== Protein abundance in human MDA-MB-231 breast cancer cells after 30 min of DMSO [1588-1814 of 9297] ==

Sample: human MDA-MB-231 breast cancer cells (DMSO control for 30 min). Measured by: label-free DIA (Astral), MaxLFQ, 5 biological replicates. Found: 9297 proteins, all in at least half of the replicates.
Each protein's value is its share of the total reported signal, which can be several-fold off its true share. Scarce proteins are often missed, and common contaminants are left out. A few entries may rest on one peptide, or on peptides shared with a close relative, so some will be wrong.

gene name,name,amount (ppm)
LRRC47,Leucine-rich repeat-containing protein 47,84
MAPKAPK3,MAP kinase-activated protein kinase 3,84
CHMP3,Charged multivesicular body protein 3,84
SH3GLB2,Endophilin-B2,83
DYNLL2,"Dynein light chain 2, cytoplasmic",83
NRP1,Neuropilin-1,83
SPATS2L,SPATS2-like protein,83
ATP5IF1,"ATPase inhibitor, mitochondrial",83
DFFA,DNA fragmentation factor subunit alpha,83
GNS,N-acetylglucosamine-6-sulfatase,83
NIBAN1,Protein Niban 1,83
NUP98,Nuclear pore complex protein Nup98-Nup96,83
KIFBP,KIF-binding protein,83
ABR,Active breakpoint cluster region-related protein,83
SAR1B,Small COPII coat GTPase SAR1B,82
PRMT5,Protein arginine N-methyltransferase 5,82
NHERF2,Na(+)/H(+) exchange regulatory cofactor NHE-RF2,82
TOMM20,Mitochondrial import receptor subunit TOM20 homolog,82
ACSL3,Fatty acid CoA ligase Acsl3,82
PLOD3,Multifunctional procollagen lysine hydroxylase and glycosyltransferase LH3,82
UFD1,Ubiquitin recognition factor in ER-associated degradation protein 1,82
ITCH,E3 ubiquitin-protein ligase Itchy homolog,82
TSR2,Pre-rRNA-processing protein TSR2 homolog,82
CTSA,Lysosomal protective protein,81
SORD,Sorbitol dehydrogenase,81
OPTN,Optineurin,81
DSP,Desmoplakin,81
AP3S1,AP-3 complex subunit sigma-1,81
MRPS18A,Large ribosomal subunit protein mL66,81
ATP5MJ,"ATP synthase F(0) complex subunit j, mitochondrial",81
NCSTN,Nicastrin,81
AAMDC,Mth938 domain-containing protein,81
BRK1,Protein BRICK1,81
NSF,Vesicle-fusing ATPase,81
STIM1,Stromal interaction molecule 1,81
CTBP2,C-terminal-binding protein 2,81
EBNA1BP2,Probable rRNA-processing protein EBP2,81
AP2S1,AP-2 complex subunit sigma,80
BLMH,Bleomycin hydrolase,80
SRSF11,Serine/arginine-rich splicing factor 11,80
POLR2I,DNA-directed RNA polymerase II subunit RPB9,80
SPR,Sepiapterin reductase,80
DDX42,ATP-dependent RNA helicase DDX42,80
LRRFIP1,Leucine-rich repeat flightless-interacting protein 1,80
PDE12,"2',5'-phosphodiesterase 12",80
COPG2,Coatomer subunit gamma-2,80
UPF1,Regulator of nonsense transcripts 1,80
COX17,Cytochrome c oxidase copper chaperone,80
YAP1,Transcriptional coactivator YAP1,80
CDC5L,Cell division cycle 5-like protein,80
CPD,Carboxypeptidase D,80
AXL,Tyrosine-protein kinase receptor UFO,79
SAMM50,Sorting and assembly machinery component 50 homolog,79
HSCB,Iron-sulfur cluster co-chaperone protein HscB,79
ZNF207,BUB3-interacting and GLEBS motif-containing protein ZNF207,79
OSTF1,Osteoclast-stimulating factor 1,79
FNBP1L,Formin-binding protein 1-like,79
SLC39A7,Zinc transporter SLC39A7,79
CISD1,CDGSH iron-sulfur domain-containing protein 1,79
RPL22L1,Ribosomal protein eL22-like,79
PPM1F,Protein phosphatase 1F,79
HEBP2,Heme-binding protein 2,78
PABPN1,Polyadenylate-binding protein 2,78
MIX23,Protein MIX23,78
ACTR1B,Beta-centractin,78
CTBP1,C-terminal-binding protein 1,78
UBE2E2,Ubiquitin-conjugating enzyme E2 E2,78
GRWD1,Glutamate-rich WD repeat-containing protein 1,78
RPS6KA1,Ribosomal protein S6 kinase alpha-1,78
TBCD,Tubulin-specific chaperone D,78
UBL5,Ubiquitin-like protein 5,78
FSCN1,Fascin,78
SLC38A2,Sodium-coupled neutral amino acid symporter 2,77
STK38,Serine/threonine-protein kinase 38,77
RANBP2,E3 SUMO-protein ligase RanBP2,77
WASF2,Actin-binding protein WASF2,77
POR,NADPH--cytochrome P450 reductase,77
PTPA,Serine/threonine-protein phosphatase 2A activator,77
UBA3,NEDD8-activating enzyme E1 catalytic subunit,77
CRYZ,Quinone oxidoreductase,77
RAB5A,Ras-related protein Rab-5A,77
PRPF31,U4/U6 small nuclear ribonucleoprotein Prp31,77
HCFC1,Host cell factor 1,77
LARP1,La-related protein 1,77
PPP1R12A,Protein phosphatase 1 regulatory subunit 12A,77
DYNLT1,Dynein light chain Tctex-type 1,77
HDHD5,Haloacid dehalogenase-like hydrolase domain-containing 5,77
NRDC,Nardilysin,77
RCC1,Regulator of chromosome condensation,77
IAH1,Isoamyl acetate-hydrolyzing esterase 1 homolog,76
TGFB1I1,Transforming growth factor beta-1-induced transcript 1 protein,76
SEPHS1,"Selenide, water dikinase 1",76
SNRPD1,Small nuclear ribonucleoprotein Sm D1,76
PICALM,Phosphatidylinositol-binding clathrin assembly protein,76
SMC3,Structural maintenance of chromosomes protein 3,76
ITGA6,Integrin alpha-6,76
USP9X,Ubiquitin carboxyl-terminal hydrolase 9X,76
PPP2R2A,Serine/threonine-protein phosphatase 2A 55 kDa regulatory subunit B alpha isoform,76
CASP3,Caspase-3,76
EGFR,Epidermal growth factor receptor,76
TM9SF4,Transmembrane 9 superfamily member 4,76
RDH11,Retinol dehydrogenase 11,76
ERLIN2,Erlin-2,76
SDCBP,Syntenin-1,76
PBXIP1,Pre-B-cell leukemia transcription factor-interacting protein 1,76
RELA,Transcription factor p65,76
PPIE,Peptidyl-prolyl cis-trans isomerase E,76
SYNGR2,Synaptogyrin-2,76
HNRNPLL,Heterogeneous nuclear ribonucleoprotein L-like,76
FMNL1,Formin-like protein 1,75
BCAT1,"Branched-chain-amino-acid aminotransferase, cytosolic",75
PEX14,Peroxisomal membrane protein PEX14,75
NCAPD2,Condensin complex subunit 1,75
MRPS7,Small ribosomal subunit protein uS7m,75
RASA1,Ras GTPase-activating protein 1,75
GMPPB,Mannose-1-phosphate guanylyltransferase catalytic subunit beta,75
NDC80,Kinetochore protein NDC80 homolog,75
ACAD9,"Complex I assembly factor ACAD9, mitochondrial",75
UBE2Z,Ubiquitin-conjugating enzyme E2 Z,74
TACSTD2,Tumor-associated calcium signal transducer 2,74
ARFGAP1,ADP-ribosylation factor GTPase-activating protein 1,74
ENPP1,Ectonucleotide pyrophosphatase/phosphodiesterase family member 1,74
TRA2A,Transformer-2 protein homolog alpha,74
ITGA2,Integrin alpha-2,74
MCRIP1,Mapk-regulated corepressor-interacting protein 1,74
TBCE,Tubulin-specific chaperone E,74
UCHL5,Ubiquitin carboxyl-terminal hydrolase isozyme L5,74
SNRNP40,U5 small nuclear ribonucleoprotein 40 kDa protein,74
RING1,E3 ubiquitin-protein ligase RING1,74
MRE11,Double-strand break repair protein MRE11,74
STAM2,Signal transducing adapter molecule 2,74
DNAJC5,DnaJ homolog subfamily C member 5,73
PDXK,Pyridoxal kinase,73
RRM1,Ribonucleoside-diphosphate reductase large subunit,73
PPP4C,Serine/threonine-protein phosphatase 4 catalytic subunit,73
LUC7L,Putative RNA-binding protein Luc7-like 1,73
NPLOC4,Nuclear protein localization protein 4 homolog,73
CLPTM1L,Lipid scramblase CLPTM1L,73
SUN1,SUN domain-containing protein 1,73
CMBL,Carboxymethylenebutenolidase homolog,73
SMARCC1,SWI/SNF complex subunit SMARCC1,73
TMEM41B,Transmembrane protein 41B,73
ADPRS,ADP-ribosylhydrolase ARH3,73
SEC24B,Protein transport protein Sec24B,73
TSSC4,U5 small nuclear ribonucleoprotein TSSC4,73
CHP1,Calcineurin B homologous protein 1,73
CLIC6,Chloride intracellular channel protein 6,73
TXNDC9,Thioredoxin domain-containing protein 9,73
EDIL3,EGF-like repeat and discoidin I-like domain-containing protein 3,73
MAPKAPK2,MAP kinase-activated protein kinase 2,73
CCN1,CCN family member 1,73
RANBP3,Ran-binding protein 3,73
EIF2B2,Translation initiation factor eIF2B subunit beta,73
APOO,MICOS complex subunit MIC26,72
ABHD10,"Palmitoyl-protein thioesterase ABHD10, mitochondrial",72
VPS28,Vacuolar protein sorting-associated protein 28 homolog,72
SPAG9,C-Jun-amino-terminal kinase-interacting protein 4,72
SNW1,SNW domain-containing protein 1,72
SCO1,"Protein SCO1 homolog, mitochondrial",72
ICAM1,Intercellular adhesion molecule 1,72
RETREG3,Reticulophagy regulator 3,72
MAPRE2,Microtubule-associated protein RP/EB family member 2,72
RAB13,Ras-related protein Rab-13,72
KIF2C,Kinesin-like protein KIF2C,72
GIPC1,PDZ domain-containing protein GIPC1,72
HMBS,Porphobilinogen deaminase,72
JUP,Junction plakoglobin,72
DPP9,Dipeptidyl peptidase 9,72
MRPL13,Large ribosomal subunit protein uL13m,71
NOP2,28S rRNA (cytosine(4447)-C(5))-methyltransferase,71
PAXBP1,PAX3- and PAX7-binding protein 1,71
PNPO,Pyridoxine-5'-phosphate oxidase,71
MRPL43,Large ribosomal subunit protein mL43,71
MICOS13,MICOS complex subunit MIC13,71
RAVER1,Ribonucleoprotein PTB-binding 1,71
SNX1,Sorting nexin-1,71
MON2,Protein MON2 homolog,71
MRPL44,Large ribosomal subunit protein mL44,71
GLRX5,"Glutaredoxin-related protein 5, mitochondrial",71
DPM3,Dolichol-phosphate mannosyltransferase subunit 3,71
CCDC50,Coiled-coil domain-containing protein 50,71
MEAK7,MTOR-associated protein MEAK7,71
ATP6V1C1,V-type proton ATPase subunit C 1,70
FADS1,Acyl-CoA (8-3)-desaturase,70
MAD2L1,Mitotic spindle assembly checkpoint protein MAD2A,70
MAVS,Mitochondrial antiviral-signaling protein,70
GOLGA5,Golgin subfamily A member 5,70
NRBP1,Nuclear receptor-binding protein,70
MYG1,MYG1 exonuclease,70
TCEA1,Transcription elongation factor A protein 1,70
NCAPH,Condensin complex subunit 2,70
CDKN2AIP,CDKN2A-interacting protein,70
LAMTOR3,Ragulator complex protein LAMTOR3,70
MAP2K3,Dual specificity mitogen-activated protein kinase kinase 3,70
NPC1,NPC intracellular cholesterol transporter 1,70
NAGK,N-acetyl-D-glucosamine kinase,70
AFG2A,ATPase family gene 2 protein homolog A,69
LZIC,Protein LZIC,69
ATP2B1,Plasma membrane calcium-transporting ATPase 1,69
PPP6C,Serine/threonine-protein phosphatase 6 catalytic subunit,69
GTF2F2,General transcription factor IIF subunit 2,69
PARD6B,Partitioning defective 6 homolog beta,69
TCERG1,Transcription elongation regulator 1,69
IDH3B,"Isocitrate dehydrogenase [NAD] subunit beta, mitochondrial",69
SBF1,Myotubularin-related protein 5,69
TIMM8A,Mitochondrial import inner membrane translocase subunit Tim8 A,69
SLC25A20,Mitochondrial carnitine/acylcarnitine carrier protein,69
CLIP1,CAP-Gly domain-containing linker protein 1,69
PTGES2,Prostaglandin E synthase 2,68
SLC25A11,Mitochondrial 2-oxoglutarate/malate carrier protein,68
NDUFS2,"NADH dehydrogenase [ubiquinone] iron-sulfur protein 2, mitochondrial",68
SEC23IP,SEC23-interacting protein,68
MRPS6,Small ribosomal subunit protein bS6m,68
IMPA1,Inositol monophosphatase 1,68
PRPF38B,Pre-mRNA-splicing factor 38B,68
MRPL3,Large ribosomal subunit protein uL3m,68
SEPTIN8,Septin-8,68
AP3B1,AP-3 complex subunit beta-1,68
WDR12,Ribosome biogenesis protein WDR12,68
SF3A2,Splicing factor 3A subunit 2,68
MCU,"Calcium uniporter protein, mitochondrial",68
BCL2L1,Bcl-2-like protein 1,68
OGT,UDP-N-acetylglucosamine--peptide N-acetylglucosaminyltransferase 110 kDa subunit,68
PREP,Prolyl endopeptidase,68
TMEM30A,Cell cycle control protein 50A,68
NUP58,Nucleoporin p58/p45,68
CCAR1,Cell division cycle and apoptosis regulator protein 1,68